## Arabidopsis thaliana TPS8 (Probable alpha,alpha-trehalose-phosphate synthase [UDP-forming] 8) [Q0WUI9]

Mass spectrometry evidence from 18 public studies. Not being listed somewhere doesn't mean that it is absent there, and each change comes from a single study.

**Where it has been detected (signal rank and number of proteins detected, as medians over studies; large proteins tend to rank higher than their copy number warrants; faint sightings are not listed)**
shoot; #1700 of 6000 (3 studies, 1600 to 3000)
root; #1700 of 5700 (4 studies, 1100 to 2400)
seedling; #3700 of 6100 (5 studies, 2800 to 4600)
whole plant; #4000 of 6500 (3 studies, 2100 to 6700)

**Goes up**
roots of 11-day-old Arabidopsis thaliana seedlings; 10 mM KNO3 vs 1 mM KNO3, in Col-0 wild type: 2.2-fold (n=4)
whole Arabidopsis thaliana plants; var1-1 mutant vs wild type, under cold stress at 12 °C: 2.2-fold (n=3)
Arabidopsis thaliana Col-0 plants; carbon starvation vs control with carbon: 9.4-fold (n=4)
Arabidopsis thaliana plants; carbon starvation vs control with carbon, in atg5 knockout: 12-fold (n=4)
Arabidopsis thaliana plants; carbon starvation vs control with carbon, in atg7 knockout: 13-fold (n=4)
Arabidopsis thaliana plants; carbon starvation vs control with carbon, in atg8 nine-gene mutant: 6.2-fold (n=4)

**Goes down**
seeds of Arabidopsis thaliana accession Cvi-0 vs seeds of Arabidopsis thaliana accession Col-0; Cvi-0 vs Col-0, imbibed seeds, polysomal fraction: 2.2-fold (n=3)
shoots of 14-day-old Arabidopsis thaliana seedlings grown on MS Gelzan plates; proUBQ10::sfGFP-MfnG (OMY-producing) vs wild type: 1.9-fold (n=3)
Arabidopsis thaliana Col-0 plants; nitrogen starvation vs control with nitrogen: 1.9-fold (n=4)
Arabidopsis thaliana plants; nitrogen starvation vs control with nitrogen, in atg5 knockout: 3-fold (n=4)
Arabidopsis thaliana plants; nitrogen starvation vs control with nitrogen, in atg7 knockout: 1.7-fold (n=4)
Arabidopsis thaliana plants; nitrogen starvation vs control with nitrogen, in atg8 nine-gene mutant: 2.4-fold (n=4)

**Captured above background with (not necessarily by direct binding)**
anti-GFP pull-downs from leaves of adult Arabidopsis thaliana plants inoculated with Pseudomonas syringae pv. tomato DC3000 hrcC-; YFP-RH3 pull-down vs untransformed control, Pst DC3000 hrcC- inoculated: 3.6-fold (n=3)
anti-GFP pull-downs from leaves of adult Arabidopsis thaliana plants inoculated with Pseudomonas syringae pv. tomato DC3000 (HopZ1a); YFP-RH3 pull-down vs untransformed control, Pst DC3000 (HopZ1a) inoculated: 4.2-fold (n=3)
click-enriched newly synthesized proteins from Arabidopsis thaliana seedlings; AHA-labelled click enrichment vs no-AHA control: 4-fold (n=4)

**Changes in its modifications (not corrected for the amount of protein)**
S564 and/or S568 phosphorylation (Q0WUI9): Arabidopsis thaliana suspension cell cultures; phosphate vs phosphate-starved: quantified only in phosphate (n=4)